== Tc00.1047053508303.65 (Thioredoxin-like protein, putative) in Trypanosoma cruzi ==

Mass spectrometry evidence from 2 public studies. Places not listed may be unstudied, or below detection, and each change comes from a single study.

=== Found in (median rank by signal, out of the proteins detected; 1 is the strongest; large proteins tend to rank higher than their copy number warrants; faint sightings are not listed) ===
• epimastigotes — no. 920 of 7500 (1 study)
• amastigotes — no. 960 of 4700 (1 study)
• trypomastigotes — no. 1200 of 3400 (1 study)
• cultured cells — no. 1100 of 1900 (1 study)